**37S ribosomal protein rsm28 (orf19.14143), Candida albicans [A0A1D8PDC7]**

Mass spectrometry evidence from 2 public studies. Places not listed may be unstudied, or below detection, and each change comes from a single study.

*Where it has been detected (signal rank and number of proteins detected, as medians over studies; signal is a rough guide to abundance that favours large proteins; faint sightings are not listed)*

- cultured cells  no. 720 of 3300 (1 study)
- bone marrow-derived macrophages (Mus musculus with Candida albicans)  no. 3700 of 9300 (1 study)

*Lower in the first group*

- Lee medium vs YNB minimal medium — Candida albicans SC5314 cells — 2.1x (n=4)